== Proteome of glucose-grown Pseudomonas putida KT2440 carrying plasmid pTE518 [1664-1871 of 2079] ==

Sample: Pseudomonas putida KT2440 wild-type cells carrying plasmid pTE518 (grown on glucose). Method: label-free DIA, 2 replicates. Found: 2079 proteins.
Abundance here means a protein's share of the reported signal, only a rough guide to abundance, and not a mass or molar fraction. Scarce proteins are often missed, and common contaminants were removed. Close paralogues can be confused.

1664. PP_4871, Cytokinin riboside 5'-monophosphate phosphoribohydrolase [Q88DF4] — 22 ppm
1665. PP_4041, Glycoside hydrolase [Q88FP8] — 22 ppm
1666. PP_2628, ABC transporter, ATP-binding protein [Q88JM1] — 21 ppm
1667. tolR, Biopolymer transport protein TolR [Q88NI7] — 21 ppm
1668. PP_4245, Siderophore biosynthesis protein, putative [Q88F54] — 21 ppm
1669. PP_3504, DUF1652 domain-containing protein [Q88H61] — 21 ppm
1670. PP_1135, Uncharacterized protein [Q88NS0] — 21 ppm
1671. PP_3814, Polyamine ABC transporter, periplasmic polyamine-binding protein [Q88GB0] — 21 ppm
1672. PP_2103, Uncharacterized protein [Q88L32] — 21 ppm
1673. recD, RecBCD enzyme subunit RecD [Q88DZ6] — 21 ppm
1674. PP_4622, Transcriptional regulator, IclR family [Q88E46] — 21 ppm
1675. PP_5160, DUF2059 domain-containing protein [Q88CM0] — 21 ppm
1676. waaC, Heptosyltransferase I [Q88QZ2] — 21 ppm
1677. PP_0064, TPR domain protein [Q88RR5] — 21 ppm
1678. PP_2475, Transcriptional regulator, TetR family [Q88K18] — 21 ppm
1679. nadD, Probable nicotinate-nucleotide adenylyltransferase [Q88DL5] — 21 ppm
1680. lolC, Lipoprotein releasing system, permease protein [Q88KY5] — 21 ppm
1681. PP_4988, Type IV pili sensor histidine kinase/response regulator, PilL/ChpA fusion protein [Q88D40] — 21 ppm
1682. PP_0019, Uncharacterized protein [Q88RW0] — 21 ppm
1683. PP_4911, ABC-type transport auxiliary lipoprotein component domain-containing protein [Q88DB6] — 21 ppm
1684. PP_4770, DUF2076 domain-containing protein [Q88DQ3] — 20 ppm
1685. PP_3781, Oxygen-independent Coproporphyrinogen III oxidase family protein [Q88GE3] — 20 ppm
1686. PP_3106, Uncharacterized protein [Q88I93] — 20 ppm
1687. PP_2461, Uncharacterized protein [Q88K31] — 20 ppm
1688. PP_3527, Transcriptional regulator, TetR family [Q88H38] — 20 ppm
1689. truD, tRNA pseudouridine synthase D [Q88MF2] — 20 ppm
1690. cobO, Cob(I)alamin adenosyltransferase [Q88MA2] — 20 ppm
1691. trpF, N-(5'-phosphoribosyl)anthranilate isomerase [Q88LE0] — 20 ppm
1692. PP_5400, IrrE N-terminal-like domain-containing protein [Q88BY7] — 20 ppm
1693. PP_0085, DUF883 domain-containing protein [Q88RP4] — 20 ppm
1694. fliL, Flagellar protein FliL [Q88EU4] — 20 ppm
1695. PP_5173, RND efflux transporter [Q88CK7] — 20 ppm
1696. PP_4460, Transcriptional regulator, LysR family [Q88EK2] — 20 ppm
1697. ybeY, Endoribonuclease YbeY [Q88DN6] — 19 ppm
1698. PP_4844, Branched-chain amino acid ABC transporter, ATP-binding protein, putative [Q88DI1] — 19 ppm
1699. plsX, Phosphate acyltransferase [Q88LL8] — 19 ppm
1700. rlmH, Ribosomal RNA large subunit methyltransferase H [Q88DL7] — 19 ppm
1701. PP_2533, D-isomer specific 2-hydroxyacid dehydrogenase family protein [Q88JW4] — 19 ppm
1702. PP_4589, D-isomer specific 2-hydroxyacid dehydrogenase family protein [Q88E77] — 19 ppm
1703. PP_1759, DSBA-like thioredoxin domain-containing protein [Q88M16] — 19 ppm
1704. selU, tRNA 2-selenouridine synthase [Q88PM7] — 19 ppm
1705. PP_1794, DUF4214 domain-containing protein [Q88LY2] — 19 ppm
1706. PP_3225, D-isomer specific 2-hydroxyacid dehydrogenase family protein [Q88HX8] — 19 ppm
1707. PP_5229, DUF484 family protein [Q88CF2] — 19 ppm
1708. hemA, Glutamyl-tRNA reductase [Q88PW6] — 19 ppm
1709. PP_2165, Response regulator [Q88KX4] — 19 ppm
1710. PP_0582, Thiolase family protein [Q88QB2] — 19 ppm
1711. pgi1, Glucose-6-phosphate isomerase 1 [Q88LW9] — 19 ppm
1712. PP_5164, Penicillin amidase family protein [Q88CL6] — 19 ppm
1713. PP_0749, Uncharacterized protein [Q88PU9] — 19 ppm
1714. PP_1459, CBS domain protein [Q88MV9] — 19 ppm
1715. PP_2182, ProQ/FinO domain-containing protein [Q88KV7] — 18 ppm
1716. coq7, 3-demethoxyubiquinol 3-hydroxylase [Q88QR1] — 18 ppm
1717. PP_0148, CENP-V/GFA domain-containing protein [Q88RI1] — 18 ppm
1718. rbsK, Ribokinase [Q88K34] — 18 ppm
1719. PP_1519, Lipoprotein, putative [Q88MQ1] — 18 ppm
1720. PP_2019, Membrane protein, putative [Q88LB6] — 18 ppm
1721. cheB3, Protein-glutamate methylesterase/protein-glutamine glutaminase of group 3 operon [Q88MS5] — 18 ppm
1722. PP_1146, Lipoprotein [Q88NQ9] — 18 ppm
1723. ispD, 2-C-methyl-D-erythritol 4-phosphate cytidylyltransferase [Q88MF7] — 18 ppm
1724. PP_0423, BPL/LPL catalytic domain-containing protein [Q88QR5] — 18 ppm
1725. PP_2059, UPF0337 protein PP_2059 [Q88L76] — 18 ppm
1726. PP_3249, Oxidoreductase, putative [Q88HV4] — 18 ppm
1727. PP_4824, Sensor histidine kinase/response regulator [Q88DK1] — 18 ppm
1728. chev-1, Chemotaxis protein CheV [Q88PP6] — 18 ppm
1729. PP_3931, Transporter, sodium/sulfate symporter family [Q88FZ5] — 18 ppm
1730. algZ, Alginate biosynthesis transcriptional activator [Q88EJ2] — 18 ppm
1731. uhpA, DNA-binding response regulator UhpA [Q88QS8] — 18 ppm
1732. PP_4308, Transcriptional regulator, AsnC family [Q88EZ2] — 18 ppm
1733. PP_1899, ExbD/TolR family protein [Q88LN0] — 18 ppm
1734. PP_0919, ATPase [Q88PD1] — 17 ppm
1735. PP_4154, ThrB family protein/aminotransferase, class III [Q88FE3] — 17 ppm
1736. wbpY, Glycosyl transferase WbpY [Q88LX6] — 17 ppm
1737. PP_4562, Uncharacterized protein [Q88EA4] — 17 ppm
1738. cobI, Precorrin-2 C20-methyltransferase [Q88DJ8] — 17 ppm
1739. PP_1397, Uncharacterized protein [Q88N19] — 17 ppm
1740. PP_5304, Lipoprotein, putative [Q88C79] — 17 ppm
1741. ttg2F, Toluene-tolerance protein [Q88P89] — 17 ppm
1742. flgG, Flagellar basal-body rod protein FlgG [Q88ER8] — 17 ppm
1743. PP_4115, Uncharacterized protein [Q88FI1] — 17 ppm
1744. PP_3361, Aminotransferase, class III [Q88HJ5] — 17 ppm
1745. PP_3455, Multidrug efflux RND membrane fusion protein [Q88HA5] — 17 ppm
1746. PP_1504, Pilin assembly protein [Q88MR5] — 17 ppm
1747. PP_1458, Metabolite-proton symporter [Q88MW0] — 17 ppm
1748. PP_1633, Quorum-sensing-regulated virulence factor [Q88ME0] — 17 ppm
1749. ggt-1, Gamma-glutamyltransferase [Q88H30] — 17 ppm
1750. PP_1819, Methyl-accepting chemotaxis transducer [Q88LV8] — 17 ppm
1751. PP_1918, Endolytic murein transglycosylase [Q88LL2] — 17 ppm
1752. PP_4032, Outer membrane lipoprotein Blc, putative [Q88FQ5] — 17 ppm
1753. motB, Flagellar motor protein MotB [Q88EW7] — 17 ppm
1754. PP_4942, GNAT family N-acetyltransferase [Q88D85] — 17 ppm
1755. PP_1703, Assimilatory nitrate reductase/sulfite reductase, putative [Q88M71] — 17 ppm
1756. kup, Probable potassium transport system protein Kup [Q88NK7] — 16 ppm
1757. PP_2422, Alkyl hydroperoxide reductase AhpD [Q88K69] — 16 ppm
1758. PP_3926, Oxidoreductase, short-chain dehydrogenase/reductase family [Q88G00] — 16 ppm
1759. PP_0383, Tryptophan 2-monooxygenase, putative [Q88QV1] — 16 ppm
1760. radA, DNA repair protein radA [Q88E24] — 16 ppm
1761. cmoA, Carboxy-S-adenosyl-L-methionine synthase [Q88MX7] — 16 ppm
1762. PP_0747, Hypoxanthine phosphoribosyltransferase, putative [Q88PV1] — 16 ppm
1763. ydiU, Protein nucleotidyltransferase YdiU [Q88CW2] — 16 ppm
1764. recR, Recombination protein RecR [Q88F32] — 16 ppm
1765. phaN, Phenylacetic acid degradation transcriptional repressor [Q88HR7] — 16 ppm
1766. fliG, Flagellar motor switch protein FliG [Q88ET5] — 16 ppm
1767. PP_4971, Membrane-bound lytic murein transglycosylase A [Q88D56] — 16 ppm
1768. braE, High-affinity branched-chain amino acid transport protein [Q88NR6] — 16 ppm
1769. potI, Putrescine ABC transporter, permease protein [Q88CK3] — 16 ppm
1770. fliI, Flagellum-specific ATP synthase FliI [Q88ET7] — 16 ppm
1771. PP_0142, ABC transporter, permease protein, putative [Q88RI7] — 16 ppm
1772. PP_0544, Ethanolamine transporter [Q88QF0] — 16 ppm
1773. PP_0983, LPS export ABC transporter permease LptG [Q88P70] — 16 ppm
1774. PP_2325, 2-dehydropantoate 2-reductase [Q88KG5] — 15 ppm
1775. PP_5133, DUF2868 domain-containing protein [Q88CP7] — 15 ppm
1776. PP_0587, 3-phosphoglycerate kinase [Q88QA7] — 15 ppm
1777. PP_2052, Hydrolase, haloacid dehalogenase-like family [Q88L83] — 15 ppm
1778. PP_1761, Sensory box protein/GGDEF family protein [Q88M14] — 15 ppm
1779. ribE-1, Riboflavin synthase, alpha subunit [Q88QH8] — 15 ppm
1780. PP_3227, Transcriptional regulator, LysR family [Q88HX6] — 15 ppm
1781. PP_2351, Acetyl-CoA synthetase, putative [Q88KD9] — 15 ppm
1782. PP_0578, Methyltransferase, putative [Q88QB6] — 15 ppm
1783. fliH, Flagellar assembly protein FliH [Q88ET6] — 15 ppm
1784. PP_2200, Damage-inducible protein DinB [Q88KT9] — 15 ppm
1785. PP_0265, dTDP-4-dehydrorhamnose 3,5-epimerase family protein [Q88R69] — 14 ppm
1786. PP_2010, Cytochrome b561 [Q88LC5] — 14 ppm
1787. PP_3087, Excinuclease ABC, A subunit, putative [Q88IB2] — 14 ppm
1788. PP_2569, Metabolite MFS transporter, MHS family [Q88JS8] — 14 ppm
1789. PP_5147, Hydrolase, haloacid dehalogenase-like family [Q88CN3] — 14 ppm
1790. PP_2492, Butanol dehydrogenase, NADH-dependent, putative [Q88K01] — 14 ppm
1791. PP_0887, Histidine kinase [Q88PG3] — 14 ppm
1792. PP_3623, Cytochrome c family protein [Q88GU4] — 14 ppm
1793. PP_3445, DUF1173 domain-containing protein [Q88HB5] — 14 ppm
1794. nnrD, ADP-dependent (S)-NAD(P)H-hydrate dehydratase [Q88DC8] — 14 ppm
1795. rppH, RNA pyrophosphohydrolase [Q88CN4] — 14 ppm
1796. rsmJ, Ribosomal RNA small subunit methyltransferase J [Q88MQ7] — 14 ppm
1797. PP_4306, S-adenosylmethionine-dependent methyltransferase domain-containing protein [Q88EZ4] — 14 ppm
1798. PP_4846, Phosphinothricin N-acetyltransferase, putative [Q88DH9] — 14 ppm
1799. PP_4458, Opine ABC transporter, periplasmic binding protein, putative [Q88EK4] — 14 ppm
1800. PP_2891, Acetyltransferase, GNAT family [Q88IV8] — 14 ppm
1801. PP_3783, Syringomycin biosynthesis enzyme 2 [Q88GE1] — 13 ppm
1802. PP_3291, Metallo-beta-lactamase family protein [Q88HR2] — 13 ppm
1803. PP_5120, Aldehyde dehydrogenase [Q88CR0] — 13 ppm
1804. PP_1218, Acyl-CoA thioesterase [Q88NI9] — 13 ppm
1805. PP_4333, CheW domain protein [Q88EW9] — 13 ppm
1806. ssuF, Organosulfonate utilization protein SsuF [Q88R92] — 13 ppm
1807. PP_3762, Response regulator [Q88GG2] — 13 ppm
1808. PP_1517, RND efflux transporter [Q88MQ3] — 13 ppm
1809. PP_0141, ABC transporter, ATP-binding protein, putative [Q88RI8] — 13 ppm
1810. PP_0129, GGDEF domain protein [Q88RK0] — 13 ppm
1811. rnhA, Ribonuclease HI [Q88FF5] — 13 ppm
1812. PP_1526, Beta-(1-3)-glucosyl transferase, putative [Q88MP4] — 13 ppm
1813. PP_0416, Phosphoglycolate phosphatase [Q88QS2] — 13 ppm
1814. PP_3370, Oxidoreductase, aldo/keto reductase family [Q88HI7] — 13 ppm
1815. PP_3404, AB hydrolase-1 domain-containing protein [Q88HF5] — 13 ppm
1816. PP_4013, MutT/nudix family protein [Q88FS0] — 12 ppm
1817. pstB2, Phosphate import ATP-binding protein PstB 2 [Q88C57] — 12 ppm
1818. xenA, Xenobiotic reductase A [Q88NF7] — 12 ppm
1819. PP_2575, Uncharacterized protein [Q88JS3] — 12 ppm
1820. PP_0145, Na+/Pi cotransporter family protein [Q88RI4] — 12 ppm
1821. PP_1528, Fe-S metabolism associated domain-containing protein [Q88MP2] — 12 ppm
1822. PP_3091, ImcF-like family protein [Q88IA8] — 12 ppm
1823. PP_4197, Transcriptional regulator, GntR family [Q88FA1] — 12 ppm
1824. PP_4331, Chemotaxis protein [Q88EX1] — 12 ppm
1825. PP_2686, Transglutaminase-like superfamily domain protein [Q88JG3] — 12 ppm
1826. pcm, Protein-L-isoaspartate O-methyltransferase [Q88MF0] — 12 ppm
1827. PP_4555, YCII-related domain-containing protein [Q88EB1] — 12 ppm
1828. PP_4957, Helix-turn-helix domain-containing protein [Q88D70] — 12 ppm
1829. dsbD-1, Thiol:disulfide interchange protein DsbD [Q88QD3] — 12 ppm
1830. PP_0144, Metalloprotease, insulinase family [Q88RI5] — 12 ppm
1831. PP_3463, Aldehyde dehydrogenase family protein [Q88H97] — 12 ppm
1832. PP_0262, Thioesterase putative domain-containing protein [Q88R72] — 11 ppm
1833. opmQ, Pyoverdine export outer membrane protein OpmQ [Q88F87] — 11 ppm
1834. PP_0997, Sigma-54 dependent transcriptional regulator/sensory box protein [Q88P56] — 11 ppm
1835. PP_4652, Membrane protein, putative [Q88E16] — 11 ppm
1836. ftsK, DNA translocase FtsK [Q88FS8] — 11 ppm
1837. PP_0225, Cysteine ABC transporter, ATP-binding protein, putative [Q88RA8] — 11 ppm
1838. PP_5022, Amino acid ABC transporter, ATP-binding protein [Q88D07] — 11 ppm
1839. rlmM, Ribosomal RNA large subunit methyltransferase M [Q88L23] — 11 ppm
1840. PP_4748, Amino acid ABC transporter, periplasmic amino acid-binding protein [Q88DS5] — 11 ppm
1841. PP_5249, Transcriptional regulator, LysR family [Q88CD2] — 11 ppm
1842. PP_2343, Zeta toxin domain-containing protein [Q88KE7] — 11 ppm
1843. hyuB, Hydantoin utilization protein B [Q88H51] — 11 ppm
1844. hutU, Urocanate hydratase [Q88CZ6] — 11 ppm
1845. pilJ, Type IV pili methyl-accepting chemotaxis transducer PilJ [Q88D39] — 11 ppm
1846. PP_2577, PqiB family protein [Q88JS2] — 11 ppm
1847. apeB, Probable M18 family aminopeptidase 2 [Q88M44] — 11 ppm
1848. PP_0628, DUF1780 domain-containing protein [Q88Q68] — 11 ppm
1849. cmoB, tRNA U34 carboxymethyltransferase [Q88MX8] — 10 ppm
1850. hyi, Hydroxypyruvate isomerase [Q88F02] — 10 ppm
1851. PP_0132, Histidine kinase [Q88RJ7] — 10 ppm
1852. PP_4581, Amidotransferase [Q88E85] — 10 ppm
1853. gcdH, Glutaryl-CoA dehydrogenase [Q88RH2] — 10 ppm
1854. PP_4665, (S)-ureidoglycine aminohydrolase cupin domain-containing protein [Q88E03] — 10 ppm
1855. PP_3705, Uncharacterized protein [Q88GL6] — 10 ppm
1856. dsbG, Thiol:disulfide interchange protein DsbG [Q88F62] — 10 ppm
1857. recQ, ATP-dependent DNA helicase RecQ [Q88EE9] — 10 ppm
1858. PP_0163, Transcriptional regulator, GntR family [Q88RG7] — 9.9 ppm
1859. benD, Cis-diol dehydrogenase [Q88I37] — 9.9 ppm
1860. PP_2487, Aldehyde dehydrogenase family protein [Q88K06] — 9.9 ppm
1861. PP_2448, Gamma-glutamylputrescine oxidase [Q88K44] — 9.8 ppm
1862. PP_0134, BON domain-containing protein [Q88RJ5] — 9.7 ppm
1863. PP_4311, D-amino acid dehydrogenase, small subunit, putative [Q88EY9] — 9.7 ppm
1864. PP_2357, Type 1 pili protein CsuB, putative [Q88KD3] — 9.6 ppm
1865. mltB, Membrane-bound lytic murein transglycosylase B [Q88DM0] — 9.6 ppm
1866. PP_2731, Metal ABC transporter ATPase [Q88JB8] — 9.6 ppm
1867. PP_3211, ABC transporter, ATP-binding protein [Q88HZ1] — 9.4 ppm
1868. PP_5144, NRDE family protein [Q88CN6] — 9.4 ppm
1869. ampD, N-acetyl-anhydromuramyl-L-alanine amidase AmpD [Q88PQ9] — 9.3 ppm
1870. PP_2486, NADH-dependent flavin oxidoreductase, Oye family [Q88K07] — 9.3 ppm
1871. PP_1832, 1,2-dihydroxy-3-keto-5-methylthiopentene dioxygenase [Q88LU5] — 9.1 ppm